Ubiquitination sites in Arabidopsis thaliana root microsomal proteins after 1 h of 200 mM mannitol osmotic stress

Roots of hydroponically grown 8-week-old Arabidopsis thaliana Col-8 plants were collected after 1 h in 200 mM mannitol, which lowers the external water potential and imposes osmotic stress, or without treatment. A microsomal membrane fraction was digested with trypsin. Peptides carrying the diglycine remnant that ubiquitin leaves on modified lysines were enriched with an anti-K-ε-GG antibody and quantified by label-free mass spectrometry. Ubiquitination of plasma membrane proteins can signal their internalization and sorting as well as degradation.

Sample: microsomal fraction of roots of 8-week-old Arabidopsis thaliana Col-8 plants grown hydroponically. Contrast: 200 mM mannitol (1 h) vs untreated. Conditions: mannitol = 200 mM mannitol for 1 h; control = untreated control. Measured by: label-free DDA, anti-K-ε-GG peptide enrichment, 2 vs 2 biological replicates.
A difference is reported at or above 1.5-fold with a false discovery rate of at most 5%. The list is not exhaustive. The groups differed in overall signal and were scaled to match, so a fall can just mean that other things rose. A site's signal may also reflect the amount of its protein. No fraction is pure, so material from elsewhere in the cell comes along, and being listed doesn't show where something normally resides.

Of 288 ubiquitination (GlyGly on lysine) sites compared, 1 was higher and 2 lower in “mannitol” than in “control”.

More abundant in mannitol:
- NPF6.3 K7 Protein NRT1/ PTR FAMILY 6.3 [Q05085] [5x, 2/2 agree]

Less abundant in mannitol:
- RUB2/RPS27AC K29 Ubiquitin-NEDD8-like protein RUB2 [Q8RUC6] [6.6x, 2/2 agree]
- RPS3A/RPS3B/RPS3C K62 Small ribosomal subunit protein uS3z [Q9SIP7] [3.8x, 2/2 agree]

The site reported as rising under mannitol lies near the N-terminus of NPF6.3 (NRT1.1), a plasma membrane nitrate transporter and sensor. The RUB2 K29 site falls within a ubiquitin sequence that is probably shared by several ubiquitin genes, so it more likely reports K29-linked ubiquitin chains in general than this one gene product. Ubiquitination signals on their own do not show whether the parent proteins changed in amount.